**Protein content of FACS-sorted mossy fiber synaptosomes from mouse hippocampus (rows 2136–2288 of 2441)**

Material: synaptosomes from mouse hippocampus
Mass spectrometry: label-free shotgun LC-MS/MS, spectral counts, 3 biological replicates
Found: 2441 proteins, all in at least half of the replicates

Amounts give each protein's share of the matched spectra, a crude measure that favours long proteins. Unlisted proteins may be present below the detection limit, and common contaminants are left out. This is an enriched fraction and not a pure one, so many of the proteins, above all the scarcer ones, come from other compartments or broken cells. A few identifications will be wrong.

Rank	Gene	Protein id	Protein	Share (ppm)	Detected in	Usual location
2136	Ggct	Q9D7X8	Gamma-glutamylcyclotransferase	33	2/3	
2137	Plgrkt	Q9D3P8	Plasminogen receptor (KT)	33	2/3	cell membrane
2138	Fam210a	Q8BGY7	Protein FAM210A	33	2/3	membrane and mitochondrion
2139	Etf1	Q8BWY3	Eukaryotic peptide chain release factor subunit 1	33	2/3	cytoplasm
2140	Dnajb6	O54946	DnaJ homolog subfamily B member 6	33	2/3	cytoplasm and perinuclear region
2141	Pptc7	Q6NVE9	Protein phosphatase PTC7 homolog	33	2/3	mitochondrion
2142	Uqcc1	Q9CWU6	Ubiquinol-cytochrome c reductase complex assembly factor 1	33	2/3	mitochondrion and cytoplasmic vesicle
2143	Ssbp1	Q9CYR0	Single-stranded DNA-binding protein, mitochondrial	33	2/3	mitochondrion
2144	Csmd1	Q923L3	CUB and sushi domain-containing protein 1	33	2/3	membrane
2145	Pvalb	P32848	Parvalbumin alpha	33	2/3	
2146	Agpat3	Q9D517	1-acyl-sn-glycerol-3-phosphate acyltransferase gamma	33	2/3	endoplasmic reticulum and nucleus
2147	Rps16	P14131	Small ribosomal subunit protein uS9	33	2/3	cytoplasm and nucleus
2148	Nudt10/Nudt11	P0C027	Diphosphoinositol polyphosphate phosphohydrolase 3-alpha	33	2/3	cytoplasm
2149	Gabra2	P26048	Gamma-aminobutyric acid receptor subunit alpha-2	33	2/3	postsynaptic cell membrane and cell membrane
2150	Lmbrd2	Q8C561	G-protein coupled receptor-associated protein LMBRD2	33	2/3	cell membrane
2151	Sirt5	Q8K2C6	NAD-dependent protein deacylase sirtuin-5, mitochondrial	33	2/3	mitochondrion and cytoplasm
2152	Acyp1	P56376	Acylphosphatase-1	33	2/3	
2153	Bcas1	Q80YN3	Breast carcinoma-amplified sequence 1 homolog	33	2/3	cytoplasm
2154	Kgd4	Q9CQX8	Alpha-ketoglutarate dehydrogenase component 4	33	2/3	mitochondrion
2155	Dock7	Q8R1A4	Dedicator of cytokinesis protein 7	33	2/3	cell projection and axon
2156	Rpl26	P61255	Large ribosomal subunit protein uL24	33	2/3	cytoplasm
2157	Rab33b	O35963	Ras-related protein Rab-33B	33	2/3	Golgi and preautophagosomal structure membrane
2158	Trappc5	Q9CQA1	Trafficking protein particle complex subunit 5	33	2/3	Golgi and endoplasmic reticulum
2159	Snx30	Q8CE50	Sorting nexin-30	33	2/3	early endosome membrane
2160	Mpdz	Q8VBX6	Multiple PDZ domain protein	33	2/3	cell membrane and apical cell membrane
2161	Rpl3	P27659	Large ribosomal subunit protein uL3	33	2/3	nucleus and nucleolus
2162	Arl3	Q9WUL7	ADP-ribosylation factor-like protein 3	33	2/3	Golgi and cytoplasm
2163	Pex5	O09012	Peroxisomal targeting signal 1 receptor	33	2/3	cytoplasm and cytosol
2164	Trhde	Q8K093	Thyrotropin-releasing hormone-degrading ectoenzyme	33	2/3	membrane
2165	Rps2	P25444	Small ribosomal subunit protein uS5	33	2/3	cytoplasm and nucleus
2166	Q8C3W1	Q8C3W1	Uncharacterized protein C1orf198 homolog	33	2/3	cytoplasm
2167	Mtmr9	Q9Z2D0	Myotubularin-related protein 9	33	2/3	cytoplasm and cell projection
2168	Vps25	Q9CQ80	Vacuolar protein-sorting-associated protein 25	33	2/3	cytoplasm and endosome membrane
2169	Abcb8	Q9CXJ4	Mitochondrial potassium channel ATP-binding subunit	33	2/3	mitochondrion
2170	Nectin3	Q9JLB9	Nectin-3	32	3/3	cell membrane and postsynaptic cell membrane
2171	Spg7	Q3ULF4	Mitochondrial inner membrane m-AAA protease component paraplegin	32	3/3	mitochondrion
2172	Rmnd1	Q8CI78	Required for meiotic nuclear division protein 1 homolog	32	3/3	mitochondrion
2173	Kifap3	P70188	Kinesin-associated protein 3	32	3/3	
2174	Katnb1	Q8BG40	Katanin p80 WD40 repeat-containing subunit B1	32	3/3	cytoplasm and cytoskeleton
2175	Pip4k2a	O70172	Phosphatidylinositol 5-phosphate 4-kinase type-2 alpha	32	3/3	cell membrane and nucleus
2176	Dpm1	O70152	Dolichol-phosphate mannosyltransferase subunit 1	32	3/3	endoplasmic reticulum
2177	Ptcd3	Q14C51	Small ribosomal subunit protein mS39	32	3/3	mitochondrion
2178	Cpne1	Q8C166	Copine-1	32	3/3	nucleus and cytoplasm
2179	Emc3	Q99KI3	ER membrane protein complex subunit 3	31	3/3	endoplasmic reticulum
2180	Phaf1	Q922R1	Phagosome assembly factor 1	31	3/3	cytoplasm and preautophagosomal structure
2181	Slc7a8	Q9QXW9	Large neutral amino acids transporter small subunit 2	31	3/3	cell membrane and basolateral cell membrane
2182	Nae1	Q8VBW6	NEDD8-activating enzyme E1 regulatory subunit	31	3/3	cell membrane
2183	Mat2a	Q3THS6	S-adenosylmethionine synthase isoform type-2	31	3/3	
2184	Vps33a	Q9D2N9	Vacuolar protein sorting-associated protein 33A	31	3/3	cytoplasmic vesicle and late endosome membrane
2185	Slc27a1	Q60714	Long-chain fatty acid transport protein 1	31	3/3	cell membrane and mitochondrion
2186	Kif3b	Q61771	Kinesin-like protein KIF3B	31	3/3	cytoplasm and cytoskeleton
2187	Pitpnc1	Q8K4R4	Cytoplasmic phosphatidylinositol transfer protein 1	31	3/3	cytoplasm and nucleus
2188	Slc12a9	Q99MR3	Solute carrier family 12 member 9	31	3/3	cell membrane and lysosome
2189	Akr1b8	P45377	Aldose reductase-related protein 2	31	3/3	cytoplasm
2190	Fdxr	Q61578	NADPH:adrenodoxin oxidoreductase, mitochondrial	31	3/3	mitochondrion
2191	Mogs	Q80UM7	Mannosyl-oligosaccharide glucosidase	31	3/3	endoplasmic reticulum
2192	Psmd8	Q9CX56	26S proteasome non-ATPase regulatory subunit 8	31	3/3	
2193	Rack1	P68040	Small ribosomal subunit protein RACK1	31	3/3	cell membrane and cytoplasm
2194	Rnf11	Q9QYK7	RING finger protein 11	31	3/3	early endosome and recycling endosome
2195	F8a1	Q00558	40-kDa huntingtin-associated protein	31	3/3	cytoplasm and nucleus
2196	Mpdu1	Q9R0Q9	Mannose-P-dolichol utilization defect 1 protein	31	3/3	membrane
2197	Faim2	Q8K097	Protein lifeguard 2	31	3/3	cell membrane and membrane raft
2198	Rnh1	Q91VI7	Ribonuclease inhibitor	30	2/3	cytoplasm and nucleus
2199	Ipo4	Q8VI75	Importin-4	30	2/3	cytoplasm and nucleus
2200	Bag5	Q8CI32	BAG family molecular chaperone regulator 5	30	2/3	
2201	Tmod1	P49813	Tropomodulin-1	30	2/3	cytoplasm and cytoskeleton
2202	Pex14	Q9R0A0	Peroxisomal membrane protein PEX14	30	2/3	peroxisome
2203	Itm2b	O89051	Integral membrane protein 2B	30	2/3	Golgi and cell membrane
2204	Tpbg	Q9Z0L0	Trophoblast glycoprotein	29	2/3	cell membrane
2205	Snd1	Q78PY7	Staphylococcal nuclease domain-containing protein 1	29	2/3	cytoplasm and nucleus
2206	Mrpl21	Q9D1N9	Large ribosomal subunit protein bL21m	29	2/3	mitochondrion
2207	Q9CYS6	Q9CYS6	Uncharacterized protein C2orf72 homolog	29	2/3	
2208	Gaa	P70699	Lysosomal alpha-glucosidase	29	2/3	lysosome
2209	Speg	Q62407	Striated muscle-specific serine/threonine-protein kinase	29	2/3	nucleus
2210	Frmd4a/Frmd4b	Q8BIE6	FERM domain-containing protein 4A	29	2/3	cytoplasm and cytoskeleton
2211	Eif4g3	Q80XI3	Eukaryotic translation initiation factor 4 gamma 3	29	2/3	
2212	Smcr8	Q3UMB5	Guanine nucleotide exchange protein SMCR8	29	2/3	cytoplasm and nucleus
2213	Lamp2	P17047	Lysosome-associated membrane glycoprotein 2	28	2/3	lysosome and endosome membrane
2214	Rpl18a	P62717	Large ribosomal subunit protein eL20	28	2/3	cytoplasm
2215	Chordc1	Q9D1P4	Cysteine and histidine-rich domain-containing protein 1	28	2/3	
2216	Rasa3	Q60790	Ras GTPase-activating protein 3	28	2/3	
2217	Mdga1	Q0PMG2	MAM domain-containing glycosylphosphatidylinositol anchor protein 1	28	2/3	cell membrane
2218	Psph	Q99LS3	Phosphoserine phosphatase	28	2/3	cytoplasm and cytosol
2219	Dnajb1	Q9QYJ3	DnaJ homolog subfamily B member 1	28	2/3	cytoplasm and nucleus
2220	Arf4	P61750	ADP-ribosylation factor 4	28	2/3	Golgi and membrane
2221	Macrod2	Q3UYG8	ADP-ribose glycohydrolase MACROD2	28	2/3	nucleus
2222	Mrpl23	O35972	Large ribosomal subunit protein uL23m	28	2/3	mitochondrion
2223	Unc5c	O08747	Netrin receptor UNC5C	28	2/3	cell membrane and cell surface
2224	Cbx5	Q61686	Chromobox protein homolog 5	28	2/3	nucleus and chromosome
2225	Cpne5	Q8JZW4	Copine-5	28	2/3	perikaryon and cell projection
2226	Cd34	Q64314	Hematopoietic progenitor cell antigen CD34	28	2/3	membrane
2227	Vps16	Q920Q4	Vacuolar protein sorting-associated protein 16 homolog	28	2/3	late endosome membrane and lysosome
2228	Rps20	P60867	Small ribosomal subunit protein uS10	28	2/3	cytoplasm
2229	Chchd2	Q9D1L0	Coiled-coil-helix-coiled-coil-helix domain-containing protein 2	28	2/3	nucleus and mitochondrion
2230	Eipr1	Q8K0G5	EARP and GARP complex-interacting protein 1	28	2/3	Golgi
2231	Mrps26	Q80ZS3	Small ribosomal subunit protein mS26	28	2/3	mitochondrion
2232	Trappc4	Q9ES56	Trafficking protein particle complex subunit 4	28	2/3	postsynaptic cell membrane and Golgi
2233	Stx8	O88983	Syntaxin-8	28	2/3	membrane
2234	Appl2	Q8K3G9	DCC-interacting protein 13-beta	28	2/3	early endosome membrane and nucleus
2235	Akap1	O08715	A-kinase anchor protein 1, mitochondrial	28	2/3	mitochondrion and endoplasmic reticulum
2236	Ghitm	Q91VC9	Growth hormone-inducible transmembrane protein	28	2/3	mitochondrion
2237	Hsbp1	Q9CQZ1	Heat shock factor-binding protein 1	28	2/3	nucleus
2238	Dgkz	Q80UP3	Diacylglycerol kinase zeta	28	2/3	nucleus and cytoplasm
2239	Mcee	Q9D1I5	Methylmalonyl-CoA epimerase, mitochondrial	28	2/3	mitochondrion
2240	Gba2	Q69ZF3	Non-lysosomal glucosylceramidase	28	2/3	endoplasmic reticulum and Golgi
2241	Sh3kbp1	Q8R550	SH3 domain-containing kinase-binding protein 1	28	2/3	cytoplasm and cytoskeleton
2242	Jph3	Q9ET77	Junctophilin-3	28	2/3	cell membrane and endoplasmic reticulum
2243	Oxnad1	Q8VE38	Oxidoreductase NAD-binding domain-containing protein 1	28	2/3	
2244	Ntng2	Q8R4F1	Netrin-G2	28	2/3	cell membrane
2245	Unc5a	Q8K1S4	Netrin receptor UNC5A	28	2/3	cell membrane and membrane raft
2246	Mgrn1	Q9D074	E3 ubiquitin-protein ligase MGRN1	28	2/3	early endosome and cytoplasm
2247	Meak7	Q8K0P3	MTOR-associated protein MEAK7	28	2/3	membrane and cytoplasm
2248	Aldh1l2	Q8K009	Mitochondrial 10-formyltetrahydrofolate dehydrogenase	28	2/3	mitochondrion
2249	Pithd1	Q8BWR2	PITH domain-containing protein 1	28	2/3	cytoplasm
2250	Lzts3	A2AHG0	Leucine zipper putative tumor suppressor 3	28	2/3	synapse and postsynaptic density
2251	Rnf141	Q99MB7	RING finger protein 141	28	2/3	membrane
2252	Atg3	Q9CPX6	Ubiquitin-like-conjugating enzyme ATG3	28	2/3	cytoplasm
2253	Rars2	Q3U186	Probable arginine--tRNA ligase, mitochondrial	28	2/3	mitochondrion
2254	Ecsit	Q9QZH6	Evolutionarily conserved signaling intermediate in Toll pathway, mitochondrial	28	2/3	cytoplasm and nucleus
2255	Pnpo	Q91XF0	Pyridoxine-5'-phosphate oxidase	27	2/3	
2256	Stxbp6	Q8R3T5	Syntaxin-binding protein 6	27	2/3	cytoplasm and membrane
2257	Cracd	Q5PR69	Capping protein-inhibiting regulator of actin dynamics	27	2/3	cytoplasm and cytosol
2258	Ap1s1	P61967	AP-1 complex subunit sigma-1A	27	2/3	Golgi and cytoplasmic vesicle membrane
2259	Sez6l	Q6P1D5	Seizure 6-like protein	27	2/3	cell membrane and endoplasmic reticulum
2260	Ddt	O35215	D-dopachrome decarboxylase	27	2/3	cytoplasm
2261	Rpl18	P35980	Large ribosomal subunit protein eL18	27	2/3	cytoplasm and cytosol
2262	Tmed2	Q9R0Q3	Transmembrane emp24 domain-containing protein 2	27	2/3	cytoplasmic vesicle membrane and cytoplasmic vesicle
2263	Lgalsl	Q8VED9	Galectin-related protein	27	2/3	
2264	Ccdc85a	Q5SP85	Coiled-coil domain-containing protein 85A	27	2/3	cell junction and adherens junction
2265	Mrpl22	Q8BU88	Large ribosomal subunit protein uL22m	27	2/3	mitochondrion
2266	Lrrc8c	Q8R502	Volume-regulated anion channel subunit LRRC8C	27	2/3	cell membrane and endoplasmic reticulum
2267	Wnk1	P83741	Serine/threonine-protein kinase WNK1	27	2/3	cytoplasm and nucleus
2268	Chmp2a	Q9DB34	Charged multivesicular body protein 2a	27	2/3	late endosome membrane and cytoplasm
2269	Nav3	Q80TN7	Neuron navigator 3	27	2/3	nucleus
2270	Tenm1	Q9WTS4	Teneurin-1	27	2/3	cell membrane and cytoplasm
2271	Gclm	O09172	Glutamate--cysteine ligase regulatory subunit	27	2/3	
2272	Cacng2	O88602	Voltage-dependent calcium channel gamma-2 subunit	27	2/3	membrane and synapse
2273	Rps13	P62301	Small ribosomal subunit protein uS15	27	2/3	cytoplasm and nucleus
2274	Hscb	Q8K3A0	Iron-sulfur cluster co-chaperone protein HscB	27	2/3	cytoplasm and mitochondrion
2275	Uqcc2	Q9CQY6	Ubiquinol-cytochrome c reductase complex assembly factor 2	27	2/3	mitochondrion
2276	Birc6	O88738	Dual E2 ubiquitin-conjugating enzyme/E3 ubiquitin-protein ligase BIRC6	27	2/3	Golgi and endosome
2277	Zzef1	Q5SSH7	Zinc finger ZZ-type and EF-hand domain-containing protein 1	27	2/3	
2278	Eri3	Q8C460	ERI1 exoribonuclease 3	27	2/3	
2279	Rell2	Q8BRJ3	RELT-like protein 2	27	2/3	cell membrane
2280	G3bp2	P97379	Ras GTPase-activating protein-binding protein 2	27	2/3	cytoplasm and stress granule
2281	Bri3bp	Q8BXV2	BRI3-binding protein	27	2/3	mitochondrion
2282	Kcnq2	Q9Z351	Potassium voltage-gated channel subfamily KQT member 2	27	2/3	cell membrane
2283	Mrpl9	Q99N94	Large ribosomal subunit protein bL9m	27	2/3	mitochondrion
2284	Mrps30	Q9D0G0	Large ribosomal subunit protein mL65	27	2/3	mitochondrion
2285	Mrps9	Q9D7N3	Small ribosomal subunit protein uS9m	27	2/3	mitochondrion
2286	Nlrx1	Q3TL44	NLR family member X1	27	2/3	mitochondrion
2287	Isca1	Q9D924	Iron-sulfur cluster assembly 1 homolog, mitochondrial	27	2/3	mitochondrion
2288	Hecw1	Q8K4P8	E3 ubiquitin-protein ligase HECW1	27	2/3	cytoplasm